RSRP1 Arginine/serine-rich protein 1, Homo sapiens

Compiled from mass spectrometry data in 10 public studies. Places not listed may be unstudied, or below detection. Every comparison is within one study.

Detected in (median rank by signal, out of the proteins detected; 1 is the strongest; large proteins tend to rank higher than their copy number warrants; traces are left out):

* articular chondrocytes [no. 2500 of 7200 (1 study)]
* Flp-In T-REx 293 cells [no. 5000 of 8300 (1 study)]

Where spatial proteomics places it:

* nucleus [NCI-H2009 cells]

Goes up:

* covalent PIN1 inhibitor CL41 vs DMSO, in cultured human cells: 2.7x (n=2)
* covalent PIN1 inhibitor CL71 vs DMSO, in cultured human cells: 1.6x (n=2)
* acetaminophen plus interleukin-6 vs interleukin-6 alone, in human HepG2 hepatoma cells: 4.2x (n=3)
* acetaminophen vs DMSO vehicle, in human HepG2 hepatoma cells: 2.4x (n=3)

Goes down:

* narciclasine (24 h) vs DMSO, in human HMC3 microglial cells: quantified only in DMSO control (n=3)
* E14 (1 µM, 18 h) vs DMSO, in human MM.1S multiple myeloma cells: 1.8x (n=4)

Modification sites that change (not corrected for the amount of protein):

* S274 phosphorylation (Q9BUV0): vvDD-IL2 vaccinia virus infection vs mock, in human PANC-1 pancreatic carcinoma cells: 1.6x lower (n=4)
* S274 phosphorylation (Q9BUV0): 8 days vs 0 min of differentiation, in human pluripotent stem cells differentiating into cerebral organoids: 2.4x lower (n=4)
* Y284 phosphorylation (Q9BUV0): SCF (8 min) vs untreated, in human skin-derived mast cells cultured from skin: 4.3x higher (n=3)
* Y284 phosphorylation (Q9BUV0): SCF (30 min) vs untreated, in human skin-derived mast cells cultured from skin: 5.7x higher (n=3)
* Y284 phosphorylation (Q9BUV0): SCF (8 min) vs untreated, in human skin-derived mast cells cultured from foreskin tissue: 4.3x higher (n=3)
* Y284 phosphorylation (Q9BUV0): SCF (30 min) vs untreated, in human skin-derived mast cells cultured from foreskin tissue: 5.7x higher (n=3)